# CYP5 – Peptidyl-prolyl cis-trans isomerase in Candida albicans [A0A1D8PKL0]

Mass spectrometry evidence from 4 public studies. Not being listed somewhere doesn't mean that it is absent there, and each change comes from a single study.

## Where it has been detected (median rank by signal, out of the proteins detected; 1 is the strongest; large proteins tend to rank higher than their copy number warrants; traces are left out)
• cultured cells: rank 850 of 3800 (2 studies, 750 to 940)
• bone marrow-derived macrophages (Mus musculus with Candida albicans): rank 1800 of 9300 (1 study)

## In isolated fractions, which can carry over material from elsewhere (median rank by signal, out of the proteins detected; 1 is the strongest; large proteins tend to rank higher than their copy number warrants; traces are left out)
• cultured cells, mitochondria: rank 410 of 2000 (1 study)